PF3D7_0915000 (NADH:ubiquinone reductase (non-electrogenic)), Plasmodium falciparum [Q8I302]

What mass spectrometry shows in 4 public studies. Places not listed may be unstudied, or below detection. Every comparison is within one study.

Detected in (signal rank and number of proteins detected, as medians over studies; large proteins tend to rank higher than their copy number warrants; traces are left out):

• gametocytes: #790 of 4300 (1 study)
• stage V gametocytes: #780 of 2300 (1 study)
• cultured cells: #1300 of 3800 (2 studies, 850 to 1800)
• asexual blood stage (Plasmodium falciparum with Homo sapiens): #2400 of 5900 (1 study)